Mus musculus Icos – Inducible T-cell costimulator [Q9WVS0]

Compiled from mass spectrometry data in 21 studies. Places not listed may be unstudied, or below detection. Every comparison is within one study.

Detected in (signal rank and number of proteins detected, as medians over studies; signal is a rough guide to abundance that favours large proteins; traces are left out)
• Th2 cells: #1900 of 7200 (2 studies, 1100 to 2600)
• γδT17 cells: #2100 of 6100 (1 study)
• T cells: #2900 of 5700 (2 studies, 2400 to 3400)
• lymph node T cells: #3300 of 7000 (1 study)
• cytotoxic T cells: #3400 of 6800 (3 studies)
• CD4+ T cells: #3700 of 7200 (4 studies, 2800 to 4200)
• Th17 cells: #3600 of 6000 (1 study)
• CD8+ T cells: #4500 of 7100 (5 studies, 1600 to 5000)

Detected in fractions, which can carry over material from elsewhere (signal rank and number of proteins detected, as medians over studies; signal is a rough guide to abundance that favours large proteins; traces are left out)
• T-cell blasts, T-cell immunological synaptosomes: #450 of 3300 (1 study)
• T-cell blasts, exosomes: #440 of 3100 (1 study)

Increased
• FOXK1 overexpression vs empty vector, both activated with CD3/CD28 for 24 h, in primary CD4+ T cells from mice transduced with a Foxk1 vector vs primary CD4+ T cells from mice transduced with an empty vector: 1.5x (n=4)

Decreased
• Foxk1 knockout vs wild type, CD3/CD28 stimulation for 48 h, in CD8+ T cells from wild-type mice: 1.5x (n=4)
• pathogenic Th2 (TSLP + anti-GITR) vs classical Th2 polarisation, in HDAC1 knockout cells, in in vitro polarised CD4+ T cells from spleen and lymph nodes of mice: 2.3x (n=4)

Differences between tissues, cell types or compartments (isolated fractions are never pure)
• TIS vs parental cell lysate, in Mus musculus T-cell blasts: 86x higher (n=3)
• exosomes vs parental cell lysate, in Mus musculus T-cell blasts: 130x higher (n=3)
• TIS vs parental cell lysate, in Mus musculus T-cell blasts: 57x higher (n=3)
• exosomes vs parental cell lysate, in Mus musculus T-cell blasts: 100x higher (n=3)